**TGGT1_299210, CTP synthase, Toxoplasma gondii [A0A125YWQ6]**

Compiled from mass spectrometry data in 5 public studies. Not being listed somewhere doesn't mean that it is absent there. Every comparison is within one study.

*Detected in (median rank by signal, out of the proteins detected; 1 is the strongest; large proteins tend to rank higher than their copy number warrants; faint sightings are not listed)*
  cultured cells  #220 of 2600 (1 study)
  tachyzoites  #300 of 4400 (3 studies, 200 to 410)

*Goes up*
  Toxoplasma gondii infection vs uninfected [cultured human cells]: quantified only in infected (n=6)